== Saccharomyces cerevisiae VHS3 (Phosphopantothenoylcysteine decarboxylase subunit VHS3) [Q08438] ==

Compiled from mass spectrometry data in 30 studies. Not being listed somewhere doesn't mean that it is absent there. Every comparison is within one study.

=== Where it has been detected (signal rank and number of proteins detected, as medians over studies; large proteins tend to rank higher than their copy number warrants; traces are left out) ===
- colonies; rank 1200 of 2500 (1 study)
- cultured cells; rank 1900 of 3700 (18 studies, middle half 1500 to 2500)

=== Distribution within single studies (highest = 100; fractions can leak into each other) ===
- fractions of cultured cells: 30 kDa filter retentate 100, 50 kDa filter retentate 42, 100 kDa filter retentate 37

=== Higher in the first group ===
- wild-type Saccharomyces cerevisiae cells grown in SCD medium; tunicamycin (4 h) vs untreated: 3.7× (n=4)
- wild-type Saccharomyces cerevisiae cells grown in SCD medium; rpn4 deletion vs wild type, both untreated: 1.7× (n=4)
- wild-type Saccharomyces cerevisiae cells grown in SCD medium; tunicamycin (4 h) vs untreated, in rpn4 deletion cells: 1.8× (n=4)
- chromatin fraction of alpha-factor G1-arrested Saccharomyces cerevisiae cells; Zeocin vs untreated, in wild-type cells: 1.6× (n=3)
- clarified lysate of Saccharomyces cerevisiae BY4742 cells from log-phase culture; desiccated and rehydrated soluble fraction vs total lysate: 1.6× (n=3)
- haploid Saccharomyces cerevisiae cells grown in SCD medium; prior heat shock vs no heat shock, 1 h glucose starvation: 1.6× (n=4)
- mitochondria isolated from Saccharomyces cerevisiae YPH499 cells; 37 °C vs 23 °C in wild type: 2.1× (n=4)

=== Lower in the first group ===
- Saccharomyces cerevisiae cells; 2 h recovery vs YPE growth, wild type: 2.2× (n=3)

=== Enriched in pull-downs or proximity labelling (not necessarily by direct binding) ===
- anti-FLAG pull-downs from Saccharomyces cerevisiae cells; FLAG-tagged Jlp2 pull-down vs HA-tagged Jlp2 control: 23× (n=4)

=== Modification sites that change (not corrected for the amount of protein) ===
- S181 phosphorylation (Q08438): Saccharomyces cerevisiae wild-type cells grown in synthetic dextrose complete medium; nitrogen starvation vs exponential growth, wild type: 2.7× lower (n=6)
- S188 phosphorylation (Q08438): Saccharomyces cerevisiae cells grown in synthetic dextrose complete medium; rapamycin for 1 h vs untreated, in npr1 deletion cells: 2.2× higher (n=3)
- S196 phosphorylation (Q08438): Saccharomyces cerevisiae cells grown in synthetic dextrose complete medium; rapamycin for 1 h vs untreated, in npr1 deletion cells: 1.8× higher (n=3)
- S198 phosphorylation (Q08438): Saccharomyces cerevisiae cells grown in synthetic dextrose complete medium; rapamycin for 1 h vs untreated, in npr1 deletion cells: 1.6× higher (n=3)
- S198 phosphorylation (Q08438): Saccharomyces cerevisiae wild-type cells grown in synthetic dextrose complete medium; nitrogen starvation vs exponential growth, wild type: 1.7× lower (n=6)
- S219 phosphorylation (Q08438): Saccharomyces cerevisiae cells grown in synthetic dextrose complete medium; rapamycin for 1 h vs untreated, in npr1 deletion cells: 1.6× lower (n=3)
- S223 phosphorylation (Q08438): Saccharomyces cerevisiae wild-type cells grown in synthetic dextrose complete medium; nitrogen starvation vs exponential growth, wild type: 1.6× lower (n=6)
- S225 phosphorylation (Q08438): Saccharomyces cerevisiae BY4741 cells; starvation vs exponential growth: 2.9× lower (n=2)
- S264 phosphorylation (Q08438): Saccharomyces cerevisiae cells grown in synthetic dextrose complete medium; rapamycin for 1 h vs untreated, in npr1 deletion cells: 1.6× higher (n=3)
- T143 phosphorylation (Q08438): Saccharomyces cerevisiae wild-type cells grown in synthetic dextrose complete medium; nitrogen starvation vs exponential growth, wild type: 1.9× lower (n=6)
- T90 phosphorylation (Q08438): Saccharomyces cerevisiae cells grown in SD medium; 8 days of starvation vs exponential growth, both untreated: 26× higher (n=3)
- T90 phosphorylation (Q08438): Saccharomyces cerevisiae wild-type cells grown in synthetic dextrose complete medium; nitrogen starvation vs exponential growth, wild type: 3× lower (n=6)
- T90 phosphorylation (Q08438): Saccharomyces cerevisiae BY4741 cells; starvation vs exponential growth: 5.8× higher (n=2)